# RS1 – Retinoschisin in Homo sapiens

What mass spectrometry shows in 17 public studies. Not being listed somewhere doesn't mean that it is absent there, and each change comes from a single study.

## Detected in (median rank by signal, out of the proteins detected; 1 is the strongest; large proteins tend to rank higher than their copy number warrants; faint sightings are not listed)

neural retina	rank 63 of 810 (1 study)
vitreous humor	rank 97 of 640 (3 studies, 87 to 150)
aqueous humor	rank 180 of 740 (6 studies, 87 to 270)
lens capsule	rank 170 of 680 (2 studies, 150 to 200)
retina	rank 480 of 4100 (2 studies, 460 to 490)
epiretinal membrane	rank 630 of 1200 (1 study)
anterior lens capsule	rank 2500 of 5500 (1 study)
granulosa cells	rank 3800 of 5700 (1 study)

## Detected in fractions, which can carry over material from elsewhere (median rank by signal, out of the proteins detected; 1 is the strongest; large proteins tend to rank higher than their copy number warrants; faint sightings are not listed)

retina, RIPA buffer extract	rank 220 of 4600 (1 study)
retina, lysis buffer extract	rank 230 of 4400 (1 study)

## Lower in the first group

vitreous humor of patients undergoing vitrectomy, depleted of abundant proteins; proliferative diabetic retinopathy vs idiopathic epiretinal membrane: 2.5× (n=4)
vitreous humor of patients undergoing vitrectomy, depleted of abundant proteins; proliferative diabetic retinopathy vs age-related macular degeneration: 3.7× (n=3)